## Upf2 (Regulator of nonsense transcripts 2), Mus musculus

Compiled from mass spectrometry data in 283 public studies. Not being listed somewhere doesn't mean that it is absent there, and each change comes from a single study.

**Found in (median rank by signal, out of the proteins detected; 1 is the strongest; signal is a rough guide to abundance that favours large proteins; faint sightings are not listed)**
  calvaria | rank 270 of 4600 (1 study)
  femur | rank 440 of 6200 (1 study)
  forearm bone | rank 440 of 6400 (1 study)
  cardiac outflow tract | rank 470 of 6200 (1 study)
  pelvis | rank 480 of 6100 (1 study)
  oocytes | rank 740 of 4700 (2 studies, 33 to 1400)
  anterior presomitic mesoderm | rank 950 of 7500 (1 study)
  blood myeloid cells | rank 1100 of 6000 (1 study)
  MH22a cells | rank 1200 of 6300 (1 study)
  embryo head | rank 1300 of 7400 (1 study)
  mini-oocytes | rank 1200 of 6000 (1 study)
  somites | rank 1400 of 7500 (1 study)
  B cells | rank 1300 of 6800 (2 studies, 620 to 2000)
  B16-F10 cells | rank 1400 of 7400 (1 study)
  posterior presomitic mesoderm | rank 1400 of 7400 (1 study)
  ML-1 cells | rank 1500 of 7000 (1 study)
  lymph node T cells | rank 1600 of 7000 (1 study)
  C2C12 myotubes | rank 1400 of 5400 (2 studies, 310 to 2500)
  Hepa 1-6 cells | rank 1700 of 7800 (1 study)
  lung adenocarcinoma cells | rank 1600 of 5500 (1 study)
  activated B cells | rank 1900 of 7800 (2 studies, 1500 to 2200)
  spinal cord macrophages | rank 1900 of 8400 (1 study)
  kidney glomerulus | rank 2100 of 8800 (1 study)
  activated splenocytes | rank 1600 of 5000 (1 study)
  B16 cells | rank 1800 of 5600 (1 study)
  glomeruli | rank 2300 of 9700 (1 study)
  podocytes | rank 2000 of 7400 (1 study)
  lung fibroblasts | rank 2000 of 7100 (1 study)
  MEF cells | rank 1700 of 5100 (1 study)
  colon | rank 2300 of 9400 (2 studies, 1200 to 3500)
  Th2 cells | rank 2100 of 7200 (2 studies, 1400 to 2700)
  cecal submucosal edema | rank 1100 of 2100 (1 study)
  testis | rank 2100 of 7200 (5 studies, 1400 to 3100)
  embryonic cerebral cortex | rank 2000 of 6200 (2 studies, 290 to 3700)
  MIN6 cells | rank 2300 of 8300 (1 study)
  spermatogonia | rank 1700 of 4600 (1 study)
  brain endothelial cells | rank 2000 of 6400 (2 studies, 620 to 3500)
  CGR8 cells | rank 2000 of 6000 (1 study)
  spleen B cells | rank 2000 of 5900 (2 studies, 1800 to 2200)
  pancreas | rank 1900 of 5300 (2 studies, 1000 to 2800)
  blood progenitor cells | rank 2400 of 8300 (1 study)
  fetal liver HSPCs | rank 1500 of 3300 (1 study)
  hepatocytes | rank 2200 of 6600 (3 studies, 1200 to 2300)
  LLC cells | rank 2000 of 5500 (1 study)
  Th17 cells | rank 2100 of 6000 (1 study)
  E0771 cells | rank 2100 of 6000 (1 study)
  neocortex | rank 2100 of 5100 (1 study)
  retina | rank 2300 of 6100 (5 studies, 1300 to 4500)
  thymus | rank 2200 of 5800 (2 studies, 1800 to 2600)
  thalamus | rank 2800 of 8800 (1 study)
  reticulocytes | rank 1300 of 2000 (1 study)
  cancer-associated fibroblasts | rank 2300 of 5500 (1 study)
  pluripotent stem cells | rank 2600 of 7000 (1 study)
  brain | rank 2500 of 6000 (22 studies, middle half 2100 to 3500)
  cardiomyocytes | rank 1900 of 3500 (2 studies, 220 to 3600)
  Ba/F3 cells | rank 2400 of 5300 (2 studies, 2300 to 2500)
  striatum | rank 2800 of 7200 (4 studies, 1700 to 4500)
  CD4+ T cells | rank 2800 of 7100 (5 studies, 2400 to 4000)
  full-grown oocytes | rank 2200 of 4200 (1 study)
  cortical astrocytes | rank 2700 of 6500 (1 study)
  embryonic fibroblasts | rank 2700 of 6500 (14 studies, middle half 2300 to 3300)
  N9 microglia | rank 2700 of 6300 (1 study)
  bone marrow | rank 3000 of 7600 (2 studies, 2100 to 3900)
  preMegE bone marrow progenitors | rank 2200 of 4200 (1 study)
  embryo | rank 2500 of 5400 (2 studies, 2200 to 2800)
  heart left ventricle | rank 2500 of 5100 (1 study)
  T cells | rank 2700 of 6100 (3 studies, 2000 to 3100)
  late 1-cell embryo | rank 2500 of 5200 (2 studies, 1700 to 3300)
  preCFU-E bone marrow progenitors | rank 2300 of 4400 (1 study)
  LM3 cells | rank 2700 of 5800 (1 study)
  gastruloids | rank 2500 of 5000 (1 study)
  MII oocytes | rank 2500 of 5200 (2 studies, 1800 to 3300)
  embryonic stem cells | rank 2500 of 5000 (17 studies, middle half 1900 to 2700)
  skeletal muscle | rank 2200 of 3800 (3 studies, 1800 to 4400)
  late 2-cell embryo | rank 2600 of 5200 (2 studies, 1800 to 3400)
  C2C12 cells | rank 3100 of 7200 (1 study)
  NSC-34 cells | rank 2900 of 6300 (1 study)
  hippocampus | rank 2900 of 6200 (12 studies, middle half 2400 to 3800)
  bone marrow neutrophils | rank 2300 of 4000 (3 studies, 2000 to 2500)
  Hoxb8 progenitor cells | rank 2600 of 4800 (1 study)
  round spermatids | rank 2700 of 5200 (1 study)
  brown adipose tissue | rank 3000 of 6300 (2 studies, 2300 to 3700)
  fibroblasts | rank 3000 of 6400 (2 studies, 2900 to 3100)
  cerebral cortex | rank 3100 of 6600 (7 studies, 520 to 4800)
  IMG microglial cells | rank 3300 of 7700 (2 studies, 3200 to 3500)
  hippocampal neurons | rank 3300 of 7300 (2 studies, 2400 to 4100)
  T-cell blasts | rank 2500 of 4100 (1 study)
  mIMCD-3 cells | rank 2700 of 5100 (2 studies, 2000 to 3400)
  CD8+ T cells | rank 3100 of 6800 (9 studies, middle half 2700 to 3700)
  quadriceps muscle | rank 2600 of 4700 (2 studies, 2600 to 2700)
  head | rank 3000 of 5800 (1 study)
  spleen | rank 3200 of 6600 (9 studies, middle half 2300 to 4000)
  bEnd.3 cells | rank 2800 of 5300 (2 studies, 2800 to 2900)
  prefrontal cortex | rank 3100 of 6200 (3 studies, 1700 to 3400)
  lung neutrophils | rank 2500 of 4000 (2 studies, 2200 to 2700)
  marginal zone B cells | rank 2800 of 4900 (1 study)
  splenic marginal zone B cells | rank 2800 of 4900 (1 study)
  iKras PDAC cells | rank 2800 of 5100 (1 study)
  skin fibroblasts | rank 2900 of 5400 (1 study)
  visceral adipose tissue | rank 3700 of 8700 (1 study)
  primary myoblasts | rank 3100 of 6000 (1 study)
  subcutaneous adipose tissue | rank 3700 of 8700 (1 study)
  Paneth cells (Mus musculus with Salmonella enterica) | rank 2700 of 4600 (1 study)
  immortalized macrophages | rank 2900 of 4900 (1 study)
  forebrain | rank 3600 of 7600 (1 study)
  Neuro-2a cells | rank 3500 of 7200 (2 studies, 2500 to 4400)
  cytotoxic T cells | rank 3300 of 6600 (5 studies, 2000 to 3500)
  hypothalamus | rank 3200 of 6200 (6 studies, 1800 to 3900)
  Paneth cells | rank 2800 of 4600 (1 study)
  muscle stem cells | rank 3400 of 6900 (1 study)
  NIH-3T3 cells | rank 3400 of 6800 (2 studies, 3100 to 3800)
  microglia | rank 3600 of 7400 (3 studies, 2400 to 6500)
  pancreatic islets | rank 3800 of 8400 (3 studies, 2300 to 4800)
  spinal cord stem cell cultures | rank 3700 of 7700 (1 study)
  pericytes | rank 3000 of 5000 (1 study)
  Hoxb8-derived neutrophils | rank 2600 of 3900 (1 study)
  CLU177 cells | rank 2700 of 4100 (1 study)
  induced regulatory T cells | rank 2600 of 3800 (1 study)
  naive CD8+ T cells | rank 2900 of 4700 (2 studies, 2600 to 3300)
  primary neurons | rank 4100 of 9200 (1 study)
  AML cells | rank 3200 of 5600 (1 study)
  liver | rank 3500 of 6400 (25 studies, middle half 2400 to 3700)
  heart | rank 2900 of 4500 (3 studies, 2100 to 3800)
  preosteoclasts | rank 3300 of 5600 (1 study)
  γδT17 cells | rank 3500 of 6100 (1 study)
  kidney | rank 3700 of 6800 (5 studies, 2300 to 5200)
  midbrain | rank 3200 of 5100 (1 study)
  thoracic aorta | rank 4100 of 7900 (1 study)
  cerebellum | rank 3900 of 6700 (4 studies, 2800 to 4800)
  bone marrow-derived macrophages | rank 3800 of 6300 (5 studies, 1700 to 4300)
  liver sinusoidal endothelial cells | rank 3900 of 6500 (1 study)
  immortalized bone marrow-derived macrophages | rank 3600 of 5700 (2 studies, 3000 to 4300)
  ovary | rank 3700 of 5900 (1 study)
  BV-2 cells | rank 3800 of 6200 (3 studies, 3700 to 4600)
  ileum | rank 3800 of 6100 (1 study)
  nucleus accumbens | rank 3600 of 5400 (1 study)
  distal colon | rank 3900 of 6000 (1 study)
  lung | rank 4300 of 7400 (8 studies, middle half 3800 to 4800)
  glomerulus | rank 4300 of 7400 (2 studies, 3900 to 4800)
  BMA3.1A7 cells | rank 3800 of 5500 (1 study)
  proximal colon | rank 4000 of 5900 (1 study)
  pancreatic cancer cells | rank 4400 of 7100 (1 study)
  cultured microglia | rank 4500 of 7000 (1 study)
  hepatoma cells | rank 5000 of 8600 (1 study)
  stomach | rank 4800 of 7700 (3 studies, 4600 to 4900)
  intestine | rank 5100 of 8000 (1 study)
  small intestine | rank 4700 of 6900 (1 study)
  peritoneal macrophages | rank 4700 of 6800 (1 study)

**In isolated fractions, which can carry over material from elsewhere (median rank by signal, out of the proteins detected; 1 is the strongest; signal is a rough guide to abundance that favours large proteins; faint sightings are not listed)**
  blood plasma, extracellular vesicles | rank 310 of 1500 (1 study)
  bone marrow, membranes | rank 1800 of 8900 (1 study)
  bone marrow, cytoplasm | rank 2300 of 8000 (1 study)
  hippocampus, cytosol | rank 2300 of 7800 (1 study)
  cerebral cortex, cytosol | rank 2400 of 8200 (1 study)

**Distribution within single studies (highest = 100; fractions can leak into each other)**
  fractions of neural stem cells: cytosol 100, whole 63, nucleus 36

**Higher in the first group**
  LPS (24 h) vs untreated, in MARCKS knockout cells — immortalized mouse macrophages with CRISPR MARCKS knockout — 1.8x (n=3)
  HCC recurrence vs no recurrence — distant normal liver tissue of mice with hepatocellular carcinoma — 1.8x (n=7)
  4F mini-oocytes (day 21) vs in vivo fully grown oocytes — oocyte-like cells (mini-oocytes) induced in culture from mouse embryonic stem cells vs fully grown oocytes collected from ovaries of mice — 3.4x (n=3)
  8F mini-oocytes (day 21) vs in vivo fully grown oocytes — oocyte-like cells (mini-oocytes) induced in culture from mouse embryonic stem cells vs fully grown oocytes collected from ovaries of mice — 2.2x (n=3)
  Ube2h conditional knockout vs wild type — sorted blood reticulocytes of mice — 1.3x (n=3)
  Maea conditional knockout (Vav1-Cre) vs wild type — sorted blood reticulocytes of mice — 1.5x (n=2)

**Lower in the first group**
  anti-CD40 + IL-4 (40 h) vs naive — B cells purified from lymph nodes of adult C57BL/6 mice — 1.9x (n=3)
  anti-IgM + anti-CD40 (40 h) vs naive — B cells purified from lymph nodes of adult C57BL/6 mice — 1.6x (n=3)
  anti-IgM + anti-CD40 + IL-4 (40 h) vs naive — B cells purified from lymph nodes of adult C57BL/6 mice — 1.8x (n=3)
  anti-IgM + IL-4 (40 h) vs naive — B cells purified from lymph nodes of adult C57BL/6 mice — 2x (n=3)
  wild-type C. rodentium-attached cells (6 dpi) vs uninfected — EpCAM+ colonic epithelial cells sorted from distal colon of C57BL/6 mice — 1.5x (n=3)
  CRM12 C. rodentium-attached cells (6 dpi) vs uninfected — EpCAM+ colonic epithelial cells sorted from distal colon of C57BL/6 mice — 1.6x (n=3)
  actinomycin D (4 h) vs DMSO in unstimulated cells — in vitro-differentiated OT-I effector cytotoxic T lymphocytes from mouse splenocytes — 2.8x (n=4)
  CYLD-deficient vs wild-type, day 3 of reprogramming — mouse embryonic fibroblasts and early iPSC colonies during reprogramming with Yamanaka factors — 1.5x (n=3)
  CYLD-deficient vs wild-type, day 4 of reprogramming — mouse embryonic fibroblasts and early iPSC colonies during reprogramming with Yamanaka factors — 1.8x (n=3)

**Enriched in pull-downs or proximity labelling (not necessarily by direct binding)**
  anti-RBM5 rabbit antibody pull-down vs no-antibody control, wild type — brain tissue of wild-type and R6/2 Huntington's disease model mice, co-immunoprecipitation — quantified only in WT RBM5 rabbit Ab (n=4)
  FLAG-C18ORF25 pull-down vs FLAG-GFP alone, basal state — anti-FLAG pull-downs from mouse C2C12 myotubes expressing FLAG-C18ORF25 vs anti-FLAG pull-downs from mouse C2C12 myotubes expressing FLAG-GFP — 5.3x (n=4)

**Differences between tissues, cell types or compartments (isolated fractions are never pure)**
  MoVes vs large EVs — extracellular vesicles from mouse 4T1 breast cancer cells — 3.9x lower (n=3)
  kidney vs brain — Mus musculus — 1.4x lower (n=2)
  kidney vs liver, ZT4 — Mus musculus nuclear extract — 1.8x lower (n=3)
  kidney vs liver, ZT7 — Mus musculus nuclear extract — 2.3x lower (n=3)
  lung vs liver, ZT7 — Mus musculus nuclear extract — 2.4x lower (n=3)
  nucleus vs whole cell input — mouse neural stem cells — 1.7x lower (n=4)
  nucleus vs cytosol — mouse neural stem cells — 2.7x lower (n=4)
  outer nuclear layer vs photoreceptor segments, in control mice — Mus musculus — 1.7x lower (n=6)
  TIS vs parental cell lysate — Mus musculus T-cell blasts — 3.2x higher (n=3)
  exosomes vs parental cell lysate — Mus musculus T-cell blasts — 7.7x higher (n=3)
  TIS vs parental cell lysate — Mus musculus T-cell blasts — 6x higher (n=3)

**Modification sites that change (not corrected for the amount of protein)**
  S10 phosphorylation (A2AT37): high KCl (56 mM, 5 min) vs low KCl (5.6 mM, 5 min) — cultured hippocampal neurons from mouse embryos (DIV21) — 1.7x higher (n=4)